# TG 18:1_20:1_20:3

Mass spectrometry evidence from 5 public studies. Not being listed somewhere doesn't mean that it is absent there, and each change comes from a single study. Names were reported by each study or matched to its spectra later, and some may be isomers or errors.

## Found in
Hep3B cells (Homo sapiens) | 1 study
testis (Mus musculus) | 1 study
blood serum (Mus musculus) | 1 study
liver (Mus musculus) | 1 study
liver tumor (Mus musculus) | 1 study

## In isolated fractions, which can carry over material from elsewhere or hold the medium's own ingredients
skeletal muscle, mitochondria (Mus musculus) | 1 study

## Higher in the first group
serum of adult male C57BL/6 mice | high-fat diet vs chow diet, both with plain water | 1.6x (n=11)